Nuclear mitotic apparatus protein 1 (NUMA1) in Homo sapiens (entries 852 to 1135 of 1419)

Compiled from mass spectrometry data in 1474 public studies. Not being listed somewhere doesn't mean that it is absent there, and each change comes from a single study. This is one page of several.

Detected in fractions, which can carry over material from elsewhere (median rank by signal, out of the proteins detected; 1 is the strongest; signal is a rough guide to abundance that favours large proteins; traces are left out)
  fetal cortex cerebroids, insoluble extracellular matrix fraction — rank 110 of 2500 (1 study)
  HEK293 cells, polysome fractions 11-20 — rank 100 of 2300 (1 study)
  SUP-B15 cells, cell surface — rank 110 of 2300 (1 study)
  placenta, extracellular matrix — rank 73 of 1100 (1 study)
  HNSCC cell lines, culture medium — rank 120 of 3000 (1 study)
  CD4+ T cells, extracellular vesicles — rank 79 of 1000 (1 study)
  KOPN-8 cells, cell surface — rank 120 of 2100 (1 study)
  breast, extracellular matrix — rank 60 of 540 (1 study)
  pancreatic cancer cell lines, nucleus — rank 140 of 2800 (1 study)
  SEM cells, cell surface — rank 130 of 2400 (1 study)
  foreskin fibroblasts, nucleus — rank 190 of 4500 (1 study)
  HCT116 cells, nucleus — rank 160 of 3100 (4 studies, 20 to 250)
  kidney organoids, cellular fraction — rank 180 of 4100 (1 study)
  BEL-1 cells, cell surface — rank 140 of 2300 (1 study)
  regulatory T cells, extracellular vesicles — rank 85 of 840 (1 study)
  kidney organoids, extracellular matrix — rank 180 of 3500 (1 study)
  K562 cells, NP-40-soluble fraction — rank 220 of 5400 (1 study)
  cerebral cortex, microvessels — rank 240 of 6100 (1 study)
  BEAS-2B cells, nucleus — rank 180 of 3600 (1 study)
  HL-60 cells, nucleus — rank 130 of 1600 (2 studies, 6 to 250)
  HPDE cells, culture medium — rank 150 of 2000 (1 study)
  BV-173 cells, cell surface — rank 170 of 2500 (1 study)
  HEK293 cells, polysome fractions 9-10 — rank 180 of 2900 (1 study)
  RPE1 cells, DNA-protein cross-links — rank 160 of 2200 (1 study)
  CD8+ T cells, extracellular vesicles — rank 82 of 580 (1 study)
  MCF-7 cells, extracellular vesicles — rank 150 of 2000 (2 studies, 140 to 170)
  RL95-2 cells, extracellular vesicles — rank 130 of 1400 (1 study)
  NCI-H2081 cells, culture medium — rank 140 of 1400 (1 study)
  REH cells, cell surface — rank 170 of 2300 (1 study)
  HEK293F cells, nucleus — rank 260 of 5100 (1 study)
  U2OS cells, microtubule-enriched residue — rank 200 of 2800 (1 study)
  NCI-H358 tumoroids, extracellular matrix extract — rank 200 of 2500 (1 study)
  TOM-1 cells, cell surface — rank 190 of 2300 (1 study)
  NCI-H358 cells in decellularized lung scaffold, extracellular matrix extract (Homo sapiens with Rattus norvegicus) — rank 210 of 3000 (1 study)
  LS1034 cells, culture medium — rank 300 of 5700 (1 study)
  PC-3 cells, membranes — rank 270 of 4600 (1 study)
  C-33 A cells, cytoplasm — rank 200 of 2300 (1 study)
  frontal cortex, sarkosyl-insoluble fraction — rank 110 of 720 (1 study)
  BxPC-3 cells, culture medium — rank 220 of 2600 (1 study)
  glioblastoma cells, culture medium — rank 210 of 2300 (2 studies, 76 to 350)
  dermal fibroblasts, extracellular matrix — rank 170 of 1400 (1 study)
  MDA-MB-231 cells, nucleus — rank 310 of 4600 (1 study)
  lung fibroblasts, extracellular matrix — rank 130 of 850 (1 study)
  naive pluripotent stem cells, chromatin — rank 340 of 5600 (1 study)
  natural killer cells, extracellular vesicles — rank 120 of 700 (1 study)
  MCF7 cells, nucleus — rank 150 of 980 (1 study)
  MDS-L cells, nucleus — rank 250 of 2400 (1 study)
  hippocampus, lysis buffer extract — rank 340 of 4300 (1 study)
  fibroblasts, organelles — rank 420 of 6700 (1 study)
  Jurkat cells, nucleus — rank 230 of 1900 (1 study)
  EBV B lymphoblastoid cells, cell surface — rank 270 of 2700 (1 study)
  skin, soluble ECM extract — rank 140 of 700 (1 study)
  RKO cells, culture medium — rank 250 of 2200 (1 study)
  HEK293 cells, nucleoplasm — rank 340 of 3700 (2 studies, 67 to 610)
  HEK293T cells, microsomes — rank 450 of 6400 (1 study)
  U2OS cells, SDS-insoluble fraction — rank 190 of 1000 (1 study)
  U2OS cells, nucleus — rank 290 of 2300 (2 studies, 270 to 300)
  coronary artery endothelial cells, nucleus — rank 210 of 1200 (1 study)
  HCT116 cells, cytoplasm — rank 350 of 3200 (1 study)
  IMR-90 cells, insoluble fraction — rank 520 of 7300 (1 study)
  retina, lysis buffer extract — rank 410 of 4400 (1 study)
  glomerulus, extracellular matrix-enriched fraction — rank 200 of 1100 (1 study)
  KM12L4a cells, culture medium — rank 330 of 2700 (1 study)
  SH-SY5Y cells, cell surface — rank 310 of 2300 (1 study)
  BLaER1 cells, chromatin — rank 450 of 4800 (1 study)
  LNCaP cells, extracellular vesicles — rank 410 of 3800 (1 study)
  Capan-2 cells, culture medium — rank 160 of 560 (1 study)
  LoVo cells, extracellular vesicles — rank 320 of 2000 (1 study)
  HT-29 cells, culture medium — rank 330 of 2200 (1 study)
  pancreatic cancer cell lines, cell surface — rank 440 of 3600 (1 study)
  Ewing sarcoma xenograft tumors, plasma membrane (Homo sapiens with Mus musculus) — rank 310 of 1800 (1 study)
  HBEC34-KT cells, culture medium — rank 270 of 1400 (1 study)
  fibroblasts, organelles (Homo sapiens with Murine respirovirus) — rank 600 of 6700 (1 study)
  MDA-MB-231 cells, culture medium — rank 390 of 2800 (2 studies, 340 to 440)
  PANC-1 cells, culture medium — rank 350 of 2200 (2 studies, 320 to 380)
  iPSC-derived astrocytes, culture medium — rank 420 of 3100 (1 study)
  WI-26 fibroblasts, culture medium — rank 340 of 2000 (1 study)
  ARH-77 cells, cell surface — rank 390 of 2500 (1 study)
  MEG-01 cells, secretome — rank 380 of 2300 (1 study)
  COLO 205 cells, extracellular vesicles — rank 360 of 2100 (1 study)
  Expi293F cells, extracellular vesicles — rank 420 of 2900 (1 study)
  L363 cells, cell surface — rank 430 of 3000 (1 study)
  engineered vascular tissue, ECM-enriched extract (guanidine) — rank 720 of 7800 (1 study)
  A549 cells, nucleus — rank 320 of 1500 (1 study)
  iPSC-derived cardiac fibroblast matrix, decellularized extracellular matrix — rank 620 of 5700 (1 study)
  HS-5 cells, culture medium — rank 360 of 1900 (1 study)
  LoVo cells, culture medium — rank 390 of 2100 (1 study)
  breast cancer bone metastatic cells, Dact1 condensates — rank 280 of 1100 (1 study)
  Caco-2 cells, culture medium — rank 400 of 2200 (1 study)
  fibroblasts, mitochondria — rank 420 of 2300 (1 study)
  red blood cells, membranes — rank 290 of 1100 (1 study)
  NGP cells, plasma membrane — rank 660 of 5500 (1 study)
  OE21 cells, culture medium — rank 310 of 1200 (1 study)
  HaCaT cells, culture medium — rank 320 of 1300 (1 study)
  RPMI 8226 cells, cell surface — rank 490 of 2900 (2 studies, 290 to 680)
  DiFi cells, extracellular nanoparticles — rank 330 of 1300 (1 study)
  Caco-2 cells, membranes — rank 470 of 2600 (1 study)
  MIA PaCa-2 cells, culture medium — rank 480 of 2600 (2 studies, 270 to 690)
  dental pulp stem cells, culture medium — rank 460 of 2300 (1 study)
  PC-3 cells, extracellular vesicles — rank 580 of 3600 (1 study)
  rhabdomyosarcoma cells, membranes — rank 650 of 4500 (1 study)
  kidney tubulointerstitium, extracellular matrix-enriched fraction — rank 380 of 1500 (1 study)
  glioblastoma cells, mitochondria-associated membranes — rank 860 of 7500 (1 study)
  hippocampus, RIPA buffer extract — rank 650 of 4200 (1 study)
  HEK293 cells, nucleus — rank 350 of 1200 (1 study)
  KG-1a cells, SMA-resistant membranes — rank 530 of 2700 (1 study)
  SU-DHL-5 cells, chromatin — rank 610 of 3400 (1 study)
  cerebral organoids, extracellular vesicles — rank 370 of 1300 (1 study)
  HCT116 cells, membranes — rank 590 of 3100 (2 studies, 180 to 1000)
  Jurkat cells, extracellular vesicles — rank 680 of 4100 (2 studies, 440 to 920)
  AMO-1 cells, cell surface — rank 540 of 2600 (1 study)
  COLO 205 cells, culture medium — rank 500 of 2200 (1 study)
  SW480 cells, extracellular vesicles — rank 480 of 2000 (1 study)
  MIA PaCa-2 cells, soluble fraction — rank 480 of 2000 (1 study)
  KU812 cells, RNA-binding proteome — rank 410 of 1400 (1 study)
  H1299 cells, nuclear inclusions — rank 640 of 3300 (1 study)
  fetal cortex cerebroids, cellular CHAPS-soluble fraction — rank 580 of 2700 (1 study)
  brain microvascular endothelial cells, extracellular vesicles — rank 640 of 2900 (1 study)
  brain, sarkosyl-insoluble fraction — rank 600 of 2500 (1 study)
  SW480 cells, culture medium — rank 580 of 2200 (1 study)
  3D bone model, culture medium — rank 580 of 2300 (1 study)
  HCT116 cells, culture medium — rank 630 of 2400 (2 studies, 600 to 660)
  bone marrow mesenchymal stromal cells, culture medium — rank 580 of 1900 (1 study)
  retina, RIPA buffer extract — rank 880 of 4600 (1 study)
  K562 cells, lysosomal insoluble fraction — rank 810 of 3600 (1 study)
  HEK293T cells, lysosomes — rank 710 of 2700 (1 study)
  apoptotic bodies, extracellular vesicles — rank 650 of 2200 (1 study)
  K562 cells, lysosomes — rank 860 of 3700 (1 study)
  pancreatic ductal adenocarcinoma cells, secretome — rank 800 of 3100 (1 study)
  HEK293 cells, culture medium — rank 720 of 2500 (1 study)
  iPSC-derived motor neurons, synaptosomes — rank 890 of 3300 (1 study)
  angular gyrus, sarkosyl-insoluble fraction — rank 1400 of 7500 (1 study)
  NB-EBC1 cells, plasma membrane — rank 1200 of 5000 (1 study)
  neuroblastoma xenograft, plasma membrane — rank 1100 of 4300 (1 study)
  plasma cells, cell surface — rank 1000 of 3500 (1 study)
  HEK293 cells, soluble fraction — rank 1200 of 4200 (1 study)
  SH-SY5Y cells, plasma membrane — rank 1300 of 4600 (1 study)
  NBL-S cells, plasma membrane — rank 1400 of 4800 (1 study)

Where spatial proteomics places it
  nucleus — U2OS cells, NCI-H1568 cells, NCI-H2009 cells, NCI-H727 cells, HEK293 cells, SGBS preadipocytes, iNeurons, HCT116 cells
  chromatin — CFBE41o- cells, A549 cells

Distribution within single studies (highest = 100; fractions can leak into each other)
  bone cancer cell lines 100, prostate cancer cell lines 89, upper aerodigestive tract cancer cell lines 85, esophagus cancer cell lines 84, down to kidney cancer cell lines 37
  HCC1419 cells 100, MCF7 cells 87, T47D cells 83, SUM149PT cells 65, down to HCC38 cells 54
  Kupffer cells 100, liver sinusoidal endothelial cells 28, hepatocytes 15, hepatic stellate cells 12
  embryoid bodies 100, foreskin fibroblasts 77, induced pluripotent stem cells 58
  HT-29 cells 100, induced pluripotent stem cells 64, RKO cells 52
  ECRF24 cells 100, ACHN cells 98, Caki-1 cells 77, Caki-2 cells 41, down to A-498 cells 11
  RS4;11 cells cell surface 100, SEM cells cell surface 75, SUP-B15 cells cell surface 75, KOPN-8 cells cell surface 65, down to EBV B lymphoblastoid cells cell surface 26
  RS4;11 cells 100, KG-1a cells 91, ME-1 cells 81, HEL92.1.7 cells 61, down to HL-60 cells 17
  RPMI-7951 cells 100, SK-MEL-1 cells 59, A375 cells 57, SK-MEL-3 cells 43, down to G-361 cells 29
  ALL-PO cells 100, KOPN-8 cells 99, SEM cells 98, MHH-CALL-3 cells 85, down to BE-13 cells 23
  TT cells 100, COR-L24 cells 57, KYSE-270 cells 52, SU.86.86 cells 47
  AsPC-1 cells 100, Hs 766T cells 67, PL45 cells 37, MIA PaCa-2 cells 28
  embryonic stem cells 100, foreskin fibroblasts 86, 2102Ep cells 47
  dorsal subventricular zone 100, medial ganglionic eminence 98, lateral ganglionic eminence 92, striatum 68, down to cerebellar white matter 43
  SK-BR-3 cells membranes 100, PNT2 cells membranes 68, Caco-2 cells membranes 25
  HFE cells 100, NUGC cells 59, MKN cells 48
  induced pluripotent stem cells 100, HUVEC 23, iPSC-derived endothelial cells 19
  fractions of trophectoderm stem cells: whole 100, nanovesicles 32
  Jurkat cells 100, CAL-33 cells 66, HEK293T cells 48, SK-N-AS cells 32
  stromal vascular fraction 100, white adipose tissue 53, adipocytes 25
  SNU-387 cells 100, HLE cells 32, HLF cells 26, HuH-1 cells 24, down to Hep3B cells 12
  SK-MEL-147 cells 100, MCF7 cells 77, BLM cells 70, NCI-H1975 cells 64, down to A431 cells 35
  SW1990 cells 100, HPAC cells 92, AsPC-1 cells 69, PANC-1 cells 54, down to MIA PaCa-2 cells 35
  SNU-387 cells 100, HLE cells 32, HLF cells 27, HuH-1 cells 25, down to Hep3B cells 12
  NCI-H23 cells culture medium 100, NCI-H1437 cells culture medium 56, NCI-H1975 cells culture medium 32
  PANC-1 cells 100, PANC-1 and stellate cell co-culture 70
  NIH:OVCAR-3 cells 100, KURAMOCHI cells 98, CaOV3 cells 93, OVSAHO cells 85, down to JHOC-5 cells 25
  fractions of neural stem cells: nucleus 100, whole 36, cytosol 35
  MOLM-16 cells 100, K562 cells 86, NOMO-1 cells 50
  fractions of HEK293T cells: microsomes 100, whole 77, REEP5-positive ER membrane vesicles 53
  fractions of MDA-MB-231 cells: small extracellular vesicles 100, large extracellular vesicles 68, blebbisomes 51, motile vesicles 24

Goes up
  HIV-1 and SARS-CoV-2 co-infection vs mock [primary human brain astrocytes cultured from healthy cortical tissue]: 1.5× (n=3)
  ARDS vs healthy control [sorted CD14++CD16- classical blood monocytes of adults]: 2× (n=4)
  3D culture vs 2D culture [human C3A hepatocellular carcinoma cells]: 2.1× (n=3)
  day 25 vs day 0 of differentiation [human cerebral organoids derived from stem cells]: 1.7× (n=4)
  day 43 vs day 0 of differentiation [human cerebral organoids derived from stem cells]: 1.6× (n=4)
  day 70 vs day 0 of differentiation [human cerebral organoids derived from stem cells]: 1.3× (n=4)
  FBL knockdown vs scrambled control, 48 h [cultured human cells]: 1.6× (n=3)
  FBL knockdown vs scrambled control, 96 h [cultured human cells]: 1.5× (n=3)
  embryoid bodies vs iPSCs [embryoid bodies differentiated from human hi12 iPSCs vs human hi12 induced pluripotent stem cells]: 1.7× (n=3)
  embryoid body differentiation vs undifferentiated stem cells [embryoid bodies differentiated from human H9 embryonic stem cells vs human H9 embryonic stem cells]: 1.5× (n=3)
  MRPS31 knockout vs wild type [human HEK293 cells]: 1.9× (n=4)
  YME1L siRNA vs control siRNA, in wild type [mitochondria isolated from human HEK293 cells]: 1.6× (n=3)
  chronic heat stress 39 °C for 1 day vs 37 °C, wild type [human HEK293T cells]: 1.8× (n=3)
  chronic heat stress 39 °C for 4 days vs 37 °C, wild type [human HEK293T cells]: 1.6× (n=3)
  day 11 vs day 7 of culture [human hematopoietic stem cells cultured ex vivo]: 1.8× (n=4)
  HNF4A DNA-binding domain deletion vs wild type, at day 9 [hepatic progenitor cells (day 9 of differentiation) derived from human embryonic stem cells]: 1.6× (n=4)
  25 µM mitragynine (24 h) vs DMSO vehicle [human HT-29 colorectal adenocarcinoma cells]: 1.8× (n=5)
  50 µM mitragynine (24 h) vs DMSO vehicle [human HT-29 colorectal adenocarcinoma cells]: 1.7× (n=5)
  5 uM alpha-amanitin (24 h) vs DMSO control [secretome (conditioned medium) of human Huh-7 cells]: 1.3× (n=2)
  day 7 vs day 0 of differentiation [human imBMEP-A immortalized bone marrow erythroid progenitor cells]: 1.9× (n=8)
  aneurysm tissue without thrombus vs control aorta [infrarenal abdominal aorta tissue from human adults]: 8.5× (n=5)
  JC polyomavirus infection (day 28) vs mock infection [small extracellular vesicles from the supernatant of human iPSC-derived astrocytes]: quantified only in JCPyV D28 (n=4)
  day 5 vs day 0 of doxycycline-induced NGN3 differentiation [human NGN3-inducible iPSC-derived neurons (NGN3m line) differentiated in culture]: 1.9× (n=3)
  differentiation day 2 (48 h) vs proliferating myoblasts (day -1) [immortalized human KM155C25 skeletal muscle satellite cells]: 1.3× (n=3)
  lymphocyte-rich hepatocellular carcinoma vs adjacent normal tissue [formalin-fixed paraffin-embedded liver tissue from patients with hepatocellular carcinoma]: 2.1× (n=13)
  severe alcohol-related hepatitis vs healthy liver [RIPA-soluble protein fraction of human liver tissue]: 2.8× (n=11)
  alcohol-related cirrhosis vs healthy liver [RIPA-soluble protein fraction of human liver tissue]: 2.4× (n=11)
  lung adenocarcinoma vs matched adjacent normal lung [surgically resected lung tissue from lung adenocarcinoma patients]: 1.6× (n=22)
  tamoxifen-resistant (TAMR) cells with 4-hydroxytamoxifen vs parental cells in normal medium [human MCF7 breast cancer cells]: 1.6× (n=3)
  long-term estrogen deprivation vs parental regular medium [human MCF7 breast cancer cells]: 1.6× (n=3)
  MDA-MB-231 triple-negative breast cancer cells vs non-tumorigenic MCF-10A cells [human MDA-MB-231 breast cancer cells vs human MCF-10A breast epithelial cells]: 1.7× (n=9)
  100 nM crenolanib vs DMSO control [extracellular vesicles secreted by human MOLM-14 acute myeloid leukemia cells]: 1.4× (n=3)
  10 nM crenolanib plus 50 nM HPI-1 vs DMSO control [extracellular vesicles secreted by human MOLM-14 acute myeloid leukemia cells]: 1.5× (n=3)
  IGF1 supplementation vs none, day 9 of differentiation [primary human myotubes differentiated in culture from skeletal muscle myoblasts in serum-free medium]: 1.5× (n=4)
  day 10 vs day 1 of differentiation, with IGF1 [primary human myotubes differentiated in culture from skeletal muscle myoblasts in serum-free medium]: 1.7× (n=4)
  ALKAL2 with lorlatinib vs ALKAL2 alone, 24 h [human NB1 neuroblastoma cells]: 1.3× (n=2)
  neural progenitor cells vs pluripotent stem cells [neural progenitor cells differentiated from human induced pluripotent stem cells vs human induced pluripotent stem cells]: 2.2× (n=6)
  day 21 neural stem cells vs day 0 iPSCs [3D neural stem cell spheroids derived from human SBAD2 iPSCs by neural induction vs human SBAD2 induced pluripotent stem cells]: 1.7× (n=5)
  4 days vs 0 min of differentiation [human pluripotent stem cells differentiating into cerebral organoids]: 1.3× (n=4)
  FB23-2 (8 µM, 24 h) vs DMSO [patient-derived SU-DIPGXIII diffuse midline glioma cells]: 1.5× (n=3)
  oxaliplatin vs untreated, both with scramble siRNA [human SW620 colorectal cancer cells]: 1.9× (n=3)
  oxaliplatin vs untreated, both with OGT knockdown [human SW620 colorectal cancer cells]: 1.9× (n=3)
  Pladienolide B (1.5 nM, 48 h) vs untreated [human SW620 colorectal adenocarcinoma cells]: 1.3× (n=3)
  chronic vs acute stimulation at day 8 [in vitro stimulated primary human T cells]: 2× (n=3)
  semantic dementia vs non-demented controls [laser-microdissected grey matter of temporal cortex from human post-mortem brain]: 1.6× (n=22)
  TNF plus cycloheximide (24 h) vs before treatment [culture supernatant of human THP-1 cells]: 3.6× (n=4)
  TNF plus Smac mimetic plus IDN-6556 (7 h) vs untreated [culture supernatant of human U937 cells]: 2.4× (n=4)

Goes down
  actinomycin D + nutlin-3a vs untreated [human A549 lung carcinoma cells (lysate)]: 3.8× (n=3)
  bleomycin (60 ug/mL, 72 h) vs DMSO control [human A549 lung adenocarcinoma cells]: 2.3× (n=5)
  EBV infection (2 days) vs uninfected [primary B cells isolated from human peripheral blood and cultured]: 1.7× (n=3)
  EBV infection (4 days) vs uninfected [primary B cells isolated from human peripheral blood and cultured]: 2.1× (n=3)
  EBV infection (7 days) vs uninfected [primary B cells isolated from human peripheral blood and cultured]: 2.1× (n=3)
  EBV infection (14 days) vs uninfected [primary B cells isolated from human peripheral blood and cultured]: 2× (n=3)
  EBV infection (28 days) vs uninfected [primary B cells isolated from human peripheral blood and cultured]: 2.1× (n=3)
  KIF3A knockdown vs control siRNA [human BT-12 atypical teratoid/rhabdoid tumor cells]: 1.7× (n=4)
  48 h after BCR stimulation vs before stimulation [primary chronic lymphocytic leukemia B cells from peripheral blood of patients, cultured ex vivo]: 1.9× (n=6)
  96 h after BCR stimulation vs before stimulation [primary chronic lymphocytic leukemia B cells from peripheral blood of patients, cultured ex vivo]: 2× (n=6)
  neurons vs neural progenitor cells [cortical neurons differentiated from human induced pluripotent stem cells vs neural progenitor cells differentiated from human induced pluripotent stem cells]: 1.8× (n=6)
  cortical organoids (BrainPhys medium) vs undifferentiated iPSCs [10-week cortical organoids differentiated from human induced pluripotent stem cells vs human induced pluripotent stem cells (UCLiOO017-A-1 line)]: 4.7× (n=3)
  Plasmax vs DMEM culture medium [human CRL-1620 brain cancer cells]: 1.6× (n=3)
  90 days of differentiation vs undifferentiated stem cells [human neocortex-derived neuroepithelial stem cell cultures]: 3.2× (n=3)
  120 days of differentiation vs undifferentiated stem cells [human neocortex-derived neuroepithelial stem cell cultures]: 2.3× (n=2)
  menadione vs untreated [human DU145 prostate cancer cells]: 2× (n=4)
  toxic epidermal necrolysis vs healthy skin [pan-cytokeratin-positive keratinocytes laser-microdissected from FFPE skin biopsies of people]: 1.7× (n=5)
  V8 protease (24 h) vs vehicle control [culture medium of human HaCaT keratinocytes]: 2.9× (n=5)
  Httex1 72Q vs Httex1 16Q [urea-soluble insoluble fraction of human HEK293 cells transfected with huntingtin exon 1 constructs]: 1.8× (n=3)
  MG132 vs DMSO in cysteine-free medium [human HEK293T cells]: 1.7× (n=4)
  LYSET knockout vs wild type [lysosomes purified from human HEK293T cells]: 2.3× (n=3)
  day 20 of HC3X differentiation vs day 0 undifferentiated [human induced pluripotent stem cells undergoing hepatogenic differentiation]: 3.8× (n=4)
  HNF4A SUMO consensus motif mutant (K365R, D367A) vs wild type, at day 9 [hepatic progenitor cells (day 9 of differentiation) derived from human embryonic stem cells]: 1.5× (n=4)
  ionizing radiation-induced senescence vs proliferating cells [human hTERT RPE-1 retinal pigment epithelial cells]: 4.6× (n=4)
  replicative senescent vs proliferative [NP-40-insoluble fraction of human IMR90 lung fibroblasts]: 1.6× (n=4)
  replicative senescent vs proliferative, both ATP-supplemented [NP-40-insoluble fraction of human IMR90 lung fibroblasts]: 1.7× (n=4)
  Inflachromene (5 days) vs untreated [proliferative early-passage human IMR90 lung fibroblasts]: 2.4× (n=3)
  induced hepatocytes vs iPSCs, both control [induced hepatocytes differentiated from human iPSCs in culture vs human induced pluripotent stem cells]: 2.3× (n=5)
  day 14 of neuronal induction vs undifferentiated iPSCs [human iPSC-derived cells carrying doxycycline-inducible NGN2, cultured feeder-free]: 1.7× (n=3)
  lesional vs non-lesional skin of psoriasis patients [laser-microdissected inner epidermis (excluding stratum corneum) of human skin biopsies]: 1.6× (n=8)
  lesional psoriasis skin vs healthy control skin [laser-microdissected inner epidermis (excluding stratum corneum) of human skin biopsies]: 1.5× (n=8)
  iPSC-derived endothelial cells (day 21) vs undifferentiated iPSCs [human iPSC-derived endothelial cells vs human induced pluripotent stem cells]: 4.6× (n=3)
  day 14 of neuronal differentiation vs undifferentiated iPSCs [human KOLF2.1J iPSCs differentiated into neurons in culture]: 1.9× (n=5)
  day 21 of neuronal differentiation vs undifferentiated iPSCs [human KOLF2.1J iPSCs differentiated into neurons in culture]: 2.1× (n=5)
  day 28 of neuronal differentiation vs undifferentiated iPSCs [human KOLF2.1J iPSCs differentiated into neurons in culture]: 2.5× (n=5)
  day 4 of differentiation vs day 0 iPSCs [human Ff-I01 iPSCs differentiated into hepatocyte-like cells in 2D culture]: 1.9× (n=2)
  day 11 of differentiation vs day 0 iPSCs [human Ff-I01 iPSCs differentiated into hepatocyte-like cells in 2D culture]: 1.4× (n=3)
  day 13 of differentiation vs day 0 iPSCs [human Ff-I01 iPSCs differentiated into hepatocyte-like cells in 2D culture]: 2.1× (n=3)
  day 17 of differentiation vs day 0 iPSCs [human Ff-I01 iPSCs differentiated into hepatocyte-like cells in 2D culture]: 2.1× (n=2)
  day 21 of differentiation vs day 0 iPSCs [human Ff-I01 iPSCs differentiated into hepatocyte-like cells in 2D culture]: 3.9× (n=3)
  basal-out suspension culture vs Matrigel culture, both in differentiation medium for 6 days [human jejunal enteroids derived from adult stem cells]: 1.7× (n=4)
  apical-out suspension culture vs Matrigel culture, both in differentiation medium for 6 days [human jejunal enteroids derived from adult stem cells]: 1.5× (n=4)
  ATP6V1E1 knockdown vs non-targeting control [lysosomes isolated by Lyso-IP from human K562 CRISPRi cells (total lysosomal extract)]: 2.5× (n=3)
  imatinib-resistant ImR vs parental K562, both drug-free [human K562 chronic myeloid leukemia cells and their imatinib-resistant derivative ImR]: 1.4× (n=4)
  severe alcohol-related hepatitis vs healthy liver [RIPA-insoluble protein fraction of human liver tissue]: 2.7× (n=11)
  fibrotic uninvolved airways vs non-fibrotic control airways [airway cells laser-microdissected from human lung tissue sections]: 1.9× (n=6)
  fibrotic honeycomb airways vs non-fibrotic control airways [airway cells laser-microdissected from human lung tissue sections]: 2.2× (n=6)
  classical Hodgkin lymphoma cells vs small lymphocytic lymphoma cells [laser-microdissected cells from FFPE lymph node tissue of a patient with composite lymphoma]: 2.2× (n=4, technical repeats)
  M1 macrophages vs monocytes [monocyte-derived myeloid cells from healthy human blood donors vs monocytes from healthy human blood donors]: 2.9× (n=3)
  M2 macrophages vs monocytes [monocyte-derived myeloid cells from healthy human blood donors vs monocytes from healthy human blood donors]: 2.6× (n=3)
  palbociclib (7 days) vs DMSO, in serum-containing medium [human MDA-MB-231 breast cancer cells]: 2.1× (n=2)
  palbociclib (7 days) vs DMSO, serum-free medium for the last 24 h [human MDA-MB-231 breast cancer cells]: 2.2× (n=3)
  palbociclib (7 days) vs DMSO [serum-free culture medium of human MDA-MB-231 breast cancer cells]: 1.3× (n=3)
  TR-57 (150 nM, 48 h) vs DMSO vehicle [human MDA-MB-231 triple-negative breast cancer cells]: 1.7× (n=11)
  radioresistant vs parental (radiosensitive) [human MDA-MB-231 triple-negative breast cancer cells]: 2× (n=3)
  doxycycline-induced CTTN knockdown vs uninduced [Mel-167 circulating melanoma tumor cell line with doxycycline-inducible CTTN shRNA]: 1.7× (n=3)
  baicalein vs control, both stimulated with TGF-β1 [human MRC-5 lung fibroblast cells]: 2.4× (n=3)
  TGF-beta (24 h) vs unstimulated [human NCI-H1975 lung carcinoma cells]: 1.7× (n=3)
  signet ring carcinoma cells vs non-cancerous epithelial cells [laser-microdissected cells from formalin-fixed prostate tissue of a patient with signet ring cell carcinoma]: 1.7× (n=3)
  day 18 vs day 0 of neuronal induction, 2D culture [human ReNcell neural stem cells differentiated into neurons]: 1.6× (n=2)
  day 18 vs day 0 of neuronal induction, 3D culture [human ReNcell neural stem cells differentiated into neurons]: 1.9× (n=2)
  palbociclib 6 days vs 2 days [human RPE1 cells arrested in G1 with palbociclib]: 1.3× (n=3)
  palbociclib alone (enlarged) vs palbociclib plus Torin1 for 6 days [human RPE1 cells arrested in G1 with palbociclib]: 1.5× (n=3)
  enlarged cells vs contact-inhibited cells, both in palbociclib for 6 days [human RPE1 cells arrested in G1 with palbociclib]: 1.3× (n=3)
  differentiation for 10 days vs undifferentiated, wild type [human SH-SY5Y neuroblastoma cells]: 2.5× (n=3)
  10-fold excess cysteine vs complete medium (24 h) [human SKBR3 cells]: 1.5× (n=3)